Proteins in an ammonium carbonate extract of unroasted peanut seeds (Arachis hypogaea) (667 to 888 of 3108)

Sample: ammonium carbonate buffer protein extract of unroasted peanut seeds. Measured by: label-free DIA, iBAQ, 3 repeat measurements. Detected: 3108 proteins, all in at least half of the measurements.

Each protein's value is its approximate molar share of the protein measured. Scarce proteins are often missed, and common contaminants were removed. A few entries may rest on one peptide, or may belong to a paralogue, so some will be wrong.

Ahy_Scaffold1g107191 Phosphoserine aminotransferase [34 ppm]
A0A444Y8S2 Large ribosomal subunit protein eL28 [34 ppm]
A0A445E9P2 60S ribosomal protein [34 ppm]
A0A445E786 Pyruvate kinase [34 ppm]
A0A445AKC8 Acyl-coenzyme A oxidase 4, peroxisomal [34 ppm]
Ahy_B10g106448 Allene oxide synthase [34 ppm]
Ahy_A08g037662 Histidine kinase/HSP90-like ATPase domain-containing protein [34 ppm]
A0A445AFM7 S-(hydroxymethyl)glutathione dehydrogenase [34 ppm]
Ahy_A04g021271 dihydroxy-acid dehydratase [33 ppm]
A0A444XAB7 Superoxide dismutase [33 ppm]
A0A444ZU59 aspartate-semialdehyde dehydrogenase [33 ppm]
A0A445D454 Uncharacterized protein [33 ppm]
A0A444XU82 60S ribosomal protein [33 ppm]
A0A444ZZ18 monodehydroascorbate reductase (NADH) [33 ppm]
A0A445A9L1 UDP-glucuronate decarboxylase [33 ppm]
Ahy_B07g088744 Tubulin-specific chaperone A [33 ppm]
A0A445B8P0 Malate synthase [33 ppm]
Ahy_B08g093640 very-long-chain (3R)-3-hydroxyacyl-CoA dehydratase [33 ppm]
Ahy_B05g074262 Uncharacterized protein [33 ppm]
Ahy_B03g065849 40S ribosomal protein S7 [32 ppm]
Ahy_A10g051266 RNase H type-1 domain-containing protein [32 ppm]
Ahy_B03g065406 NAD-dependent epimerase/dehydratase domain-containing protein [32 ppm]
Ahy_A03g015705 40S ribosomal protein S7 [32 ppm]
Ahy_A06g028028 Fructose-bisphosphate aldolase [32 ppm]
Ahy_B06g080517 DUF255 domain-containing protein [32 ppm]
Ahy_B06g086022 SCP2 domain-containing protein [32 ppm]
A0A444YQ36 thioredoxin-dependent peroxiredoxin [32 ppm]
Ahy_B09g099503 Peptidase M1 leukotriene A4 hydrolase/aminopeptidase C-terminal domain-containing protein [32 ppm]
A0A445A8F7 NADP-dependent oxidoreductase domain-containing protein [32 ppm]
Ahy_A05g023324 AP complex subunit sigma [32 ppm]
Ahy_A04g017421 6-phosphogluconate dehydrogenase, decarboxylating [32 ppm]
A0A444XUA6 RanBD1 domain-containing protein [32 ppm]
A0A444ZMT2 UBC core domain-containing protein [32 ppm]
A0A444YWW5 Gfo/Idh/MocA-like oxidoreductase N-terminal domain-containing protein [31 ppm]
A0A191UJ70 ATP synthase subunit alpha, chloroplastic [31 ppm]
Ahy_B07g086394 UspA domain-containing protein [31 ppm]
Q45W77 Ubiquitin-conjugating enzyme 1 like protein [31 ppm]
Ahy_B06g086135 ornithine carbamoyltransferase [31 ppm]
A0A445A286 Glutaredoxin domain-containing protein [31 ppm]
Ahy_B01g051884 Alpha-1,4 glucan phosphorylase [31 ppm]
A0A444WY00 4-hydroxy-4-methyl-2-oxoglutarate aldolase [31 ppm]
A0A444WN52 Stress-response A/B barrel domain-containing protein [31 ppm]
Ahy_A07g037378 DNA/RNA-binding protein Alba-like domain-containing protein [31 ppm]
A0A444YLJ7 Late embryogenesis abundant protein LEA-2 subgroup domain-containing protein [31 ppm]
Ahy_B04g071677 phosphoglycerate mutase (2,3-diphosphoglycerate-independent) [31 ppm]
A0A444ZRA0 ADF-H domain-containing protein [30 ppm]
Ahy_A03g016212 Uncharacterized protein [30 ppm]
A0A444Z9S5 Xaa-Pro aminopeptidase P [30 ppm]
Ahy_A03g014445 lactoylglutathione lyase [30 ppm]
Ahy_B09g097473 T-complex protein 1 subunit gamma [30 ppm]
A0A444XKF6 Epoxide hydrolase [30 ppm]
A0A444YIZ9 proline--tRNA ligase [30 ppm]
Ahy_B03g062462 Ubiquitin fusion degradation protein [30 ppm]
A0A445BPJ4 Vacuolar protein sorting-associated protein [30 ppm]
A0A444XEA6 Enoyl reductase (ER) domain-containing protein [29 ppm]
Ahy_A05g022492 RNA ligase/cyclic nucleotide phosphodiesterase [29 ppm]
Ahy_A02g008876 Uncharacterized protein [29 ppm]
A0A445B037 Aldehyde dehydrogenase domain-containing protein [29 ppm]
Ahy_A04g019695 Ribulose bisphosphate carboxylase large chain [29 ppm]
Ahy_B01g054336 Large ribosomal subunit protein uL15/eL18 domain-containing protein [29 ppm]
Ahy_A07g033375 Uncharacterized protein [29 ppm]
Ahy_A03g012680 Plectin/eS10 N-terminal domain-containing protein [29 ppm]
Ahy_A08g040421 Bet v I/Major latex protein domain-containing protein [29 ppm]
Ahy_A06g026916 D-lactate dehydrogenase (cytochrome) [29 ppm]
A0A444Y8A4 Cupin type-1 domain-containing protein [29 ppm]
Ahy_A04g021264 Ras-related protein [29 ppm]
Ahy_B10g105933 tryptophan synthase [29 ppm]
Ahy_A10g049498 Semialdehyde dehydrogenase NAD-binding domain-containing protein [29 ppm]
A0A444Y486 Probable bifunctional methylthioribulose-1-phosphate dehydratase/enolase-phosphatase E1 [29 ppm]
Ahy_A03g010952 Uncharacterized protein [29 ppm]
A0A444YZL3 Biotin carboxylase [29 ppm]
Ahy_A05g025738 2-oxoadipate dioxygenase/decarboxylase [29 ppm]
Ahy_B01g055503 Galactokinase [29 ppm]
A0A445BTN2 Glucose-6-phosphate isomerase [29 ppm]
A0A445CB39 PUA domain-containing protein [29 ppm]
A0A445BR38 Mitogen-activated protein kinase [28 ppm]
Ahy_A04g017392 Metalloenzyme domain-containing protein [28 ppm]
Ahy_A04g017250 SWIM-type domain-containing protein [28 ppm]
A0A445CE54 Adenylyl cyclase-associated protein [28 ppm]
Ahy_B08g094167 Mitochondrial ATP synthase 6 kDa subunit [28 ppm]
Ahy_A01g002415 adenylate kinase [28 ppm]
Ahy_A01g004804 Uncharacterized protein [28 ppm]
Ahy_A03g013945 Cell division cycle protein 48 [28 ppm]
Ahy_B08g092338 phosphoenolpyruvate carboxylase [28 ppm]
A0A0A6ZDX5 40S ribosomal protein S30 [28 ppm]
Ahy_B10g100926 Ubiquitin thioesterase [28 ppm]
A0A444X018 Ribosomal protein L7/L12 C-terminal domain-containing protein [27 ppm]
Ahy_B08g094091 Protein disulfide-isomerase [27 ppm]
Ahy_A07g037424 Heat shock 70 kDa protein [27 ppm]
A0A444ZWC4 Casein kinase substrate phosphoprotein PP28 domain-containing protein [27 ppm]
Ahy_A04g017088 T-complex protein 1 subunit zeta [27 ppm]
Ahy_B09g094800 Heat shock 70 kDa protein [27 ppm]
A0A444Y1T2 40S ribosomal protein S17 [27 ppm]
A0A444YCH9 SHSP domain-containing protein [27 ppm]
A0A444XK83 Importin subunit alpha [27 ppm]
A0A445ALD8 MSP domain-containing protein [27 ppm]
Ahy_A03g011766 Malate dehydrogenase [27 ppm]
Ahy_B06g086064 60S ribosomal protein [27 ppm]
A0A444ZSN4 Eukaryotic translation initiation factor 3 subunit I [27 ppm]
Ahy_A02g005487 V-type proton ATPase subunit G [27 ppm]
A0A444Y8M6 60S ribosomal protein L38 [27 ppm]
Ahy_A10g050542 Glyceraldehyde-3-phosphate dehydrogenase [27 ppm]
A0A444YW88 C2HC zinc finger plants domain-containing protein [27 ppm]
A0A445CKR6 Small nuclear ribonucleoprotein Sm D1 [27 ppm]
A0A445AXX4 UBX domain-containing protein [26 ppm]
Ahy_B02g059269 GST N-terminal domain-containing protein [26 ppm]
Ahy_B08g092296 Ras-related protein [26 ppm]
Ahy_A08g037518 NmrA-like domain-containing protein [26 ppm]
A0A444X7F1 25.3 kDa vesicle transport protein [26 ppm]
A0A444XTD0 PEP-utilising enzyme C-terminal domain-containing protein [26 ppm, found in 2 of 3]
Ahy_A04g017556 40S ribosomal protein [26 ppm]
A0A444XUI0 Prefoldin subunit [26 ppm]
A0A445EPD2 Uncharacterized protein [26 ppm]
Ahy_B06g081001 AB hydrolase-1 domain-containing protein [26 ppm]
A0A444Z419 18S pre-ribosomal assembly protein gar2-like protein [26 ppm]
A0A445EJS6 phenylalanine--tRNA ligase [26 ppm]
A0A444XM30 Serine/threonine-protein phosphatase [26 ppm]
A0A444ZEG4 SHSP domain-containing protein [26 ppm]
Ahy_A03g012041 PCI domain-containing protein [26 ppm]
Ahy_A07g031576 3-hydroxy-3-methylglutaryl coenzyme A reductase [26 ppm]
A0A444YJC7 Protein transport protein Sec24-like [26 ppm]
Ahy_A09g042381 Small ribosomal subunit protein eS1 [26 ppm]
Ahy_A02g005859 Small ribosomal subunit protein uS7 domain-containing protein [26 ppm]
A0A444ZBD3 Methionine aminopeptidase 2 [26 ppm]
A0A444ZRS5 UBA domain-containing protein [26 ppm]
A0A445A7W1 RRM domain-containing protein [26 ppm]
A0A444ZWM9 Pistil-specific extensin-like protein [26 ppm]
A0A444YV87 HpcH/HpaI aldolase/citrate lyase domain-containing protein [25 ppm]
Ahy_A07g034086 Fe2OG dioxygenase domain-containing protein [25 ppm]
A0A444YGQ6 SMP domain-containing protein [25 ppm]
Ahy_A04g021311 Dienelactone hydrolase domain-containing protein [25 ppm]
Ahy_A05g023571 2-hydroxyacyl-CoA lyase [25 ppm]
Ahy_A04g017240 40S ribosomal protein [25 ppm]
Ahy_B05g075966 NAD-dependent epimerase/dehydratase domain-containing protein [25 ppm]
Ahy_B10g105507 Diaminopimelate decarboxylase [25 ppm]
A0A444ZUD7 26S proteasome non-ATPase regulatory subunit 1 homolog [25 ppm]
A0A444YVU0 K Homology domain-containing protein [25 ppm]
Ahy_A09g041768 formate--tetrahydrofolate ligase [25 ppm]
Ahy_Scaffold1g107375 PCI domain-containing protein [25 ppm]
A0A444WW48 Pectin acetylesterase [25 ppm]
Ahy_B02g059350 Large ribosomal subunit protein uL4 C-terminal domain-containing protein [25 ppm]
Ahy_A04g021090 inositol-phosphate phosphatase [25 ppm]
Ahy_B07g087619 H15 domain-containing protein [25 ppm]
Ahy_A03g015867 Enoyl reductase (ER) domain-containing protein [25 ppm]
A0A444ZT16 Sm protein F [25 ppm]
Ahy_A08g038268 Dipeptidylpeptidase IV N-terminal domain-containing protein [25 ppm]
Ahy_A08g038286 Aminotransferase class I/classII domain-containing protein [25 ppm]
A0A444YNQ6 Tonoplast intrinsic protein [25 ppm]
Ahy_A05g024711 Nucleoside diphosphate kinase [24 ppm]
Ahy_B02g061329 Inosine-5'-monophosphate dehydrogenase [24 ppm]
E6Y9B1 Acyl carrier protein [24 ppm]
A0A445A463 Bet v I/Major latex protein domain-containing protein [24 ppm]
Ahy_A04g019837 peptidylprolyl isomerase [24 ppm]
Ahy_B08g093206 Glycosyltransferase [24 ppm]
Ahy_A06g027765 Uncharacterized protein [24 ppm]
Ahy_B02g057821 alanine transaminase [24 ppm]
Ahy_A07g032472 E1 ubiquitin-activating enzyme [24 ppm]
A0A444ZCB8 Peptide-methionine (R)-S-oxide reductase [24 ppm]
Ahy_A03g012282 Enoyl reductase (ER) domain-containing protein [24 ppm]
Ahy_B03g063312 Vacuolar protein sorting-associated protein 28 homolog [24 ppm]
Ahy_B10g102261 Alpha-galactosidase [24 ppm]
A0A444XCX8 Large ribosomal subunit protein eL28 [24 ppm]
A0A444ZU45 Tr-type G domain-containing protein [24 ppm]
Ahy_A07g033302 Xylulose kinase [24 ppm]
Ahy_B05g078269 threonine--tRNA ligase [24 ppm]
Ahy_B02g061220 Large ribosomal subunit protein uL15/eL18 domain-containing protein [24 ppm]
Ahy_B03g066385 DUF3700 domain-containing protein [24 ppm]
A0A444ZY29 NFU1 iron-sulfur cluster protein [24 ppm]
Ahy_B07g088850 Histidine kinase/HSP90-like ATPase domain-containing protein [24 ppm]
Ahy_B03g066161 26S proteasome non-ATPase regulatory subunit 5 [24 ppm]
Ahy_B05g074113 fructokinase [24 ppm]
Ahy_B01g054211 Aspartyl aminopeptidase [24 ppm]
Ahy_A07g032155 Carbohydrate kinase PfkB domain-containing protein [24 ppm]
Ahy_A04g017181 Heat shock cognate 70 kDa protein [24 ppm]
Ahy_A10g047704 Aldose 1-epimerase [23 ppm]
Ahy_B08g093969 Nucleoplasmin-like domain-containing protein [23 ppm]
Ahy_A03g011777 Peptide-methionine (R)-S-oxide reductase [23 ppm]
A0A445A5X1 Endoplasmic reticulum transmembrane protein [23 ppm]
A0A444XGN0 Acetyltransferase component of pyruvate dehydrogenase complex [23 ppm]
Ahy_B01g054897 Aldehyde dehydrogenase domain-containing protein [23 ppm]
A0A444X0I3 Small ribosomal subunit protein uS10 domain-containing protein [23 ppm]
A0A445EVC3 Citrate synthase [23 ppm]
Ahy_B04g072467 Knottin scorpion toxin-like domain-containing protein [23 ppm]
Ahy_B01g055311 Purple acid phosphatase [23 ppm]
Ahy_B04g068970 Nitrile-specifier protein [23 ppm]
Ahy_B04g073671 isopentenyl-diphosphate Delta-isomerase [23 ppm]
Ahy_A10g047705 Pectinesterase [23 ppm]
Ahy_B03g068738 Cystatin domain-containing protein [23 ppm]
A0A444Z7K8 Heat shock 70 kDa protein 8 [23 ppm]
Ahy_A03g010763 T-complex protein 1 subunit delta [22 ppm]
Ahy_A07g031815 40S ribosomal protein S4 [22 ppm]
Ahy_A02g009938 Enoyl reductase (ER) domain-containing protein [22 ppm]
Ahy_A03g015513 Eukaryotic translation initiation factor 3 subunit E [22 ppm]
A0A444ZX37 methylmalonate-semialdehyde dehydrogenase (CoA acylating) [22 ppm]
Ahy_A03g011240 Ras-related protein RHN1 [22 ppm]
A0A445AVC6 MI domain-containing protein [22 ppm]
LEA9-1 Late embryogenesis abundant protein group 9 protein [22 ppm]
Ahy_A03g014620 Phytocyanin domain-containing protein [22 ppm]
A0A444XTC6 Uncharacterized protein [22 ppm]
A0A445CBG9 Serpin domain-containing protein [22 ppm]
Ahy_B05g077978 glutathione transferase [21 ppm]
Ahy_A04g017558 UDP-glucose 6-dehydrogenase [21 ppm]
A0A445A7P6 Translocon-associated protein subunit alpha [21 ppm]
A0A445APA9 Peptidase S9 prolyl oligopeptidase catalytic domain-containing protein [21 ppm]
Ahy_A02g005645 S5 DRBM domain-containing protein [21 ppm]
Ahy_A05g025646 protein-synthesizing GTPase [21 ppm]
A0A445DZ76 60S ribosomal protein L17-2 [21 ppm]
Ahy_A01g000080 Uncharacterized protein [21 ppm]
Ahy_A06g027370 60S ribosomal protein [21 ppm]
Ahy_B05g073955 60S ribosomal protein L36 [21 ppm]
Ahy_B09g099860 glutamine--tRNA ligase [21 ppm]
A0A445A3U6 RRM domain-containing protein [21 ppm]
A0A444X3S8 Alpha/beta hydrolase fold-3 domain-containing protein [21 ppm]
Ahy_B09g097653 Pyruvate kinase [21 ppm]
Ahy_Scaffold1g107082 Ubiquitin carboxyl-terminal hydrolase [21 ppm]
Ahy_A09g045974 Hyaluronan/mRNA-binding protein domain-containing protein [21 ppm]
A0A444WWZ3 MPN domain-containing protein [21 ppm]
A0A445DK79 non-specific serine/threonine protein kinase [21 ppm]
Ahy_A05g025185 alanine transaminase [21 ppm]
A0A444XCK0 Isochorismatase-like domain-containing protein [21 ppm]
Ahy_A08g037728 Dehydrin [21 ppm]
A0A444WPX0 Importin subunit alpha [21 ppm]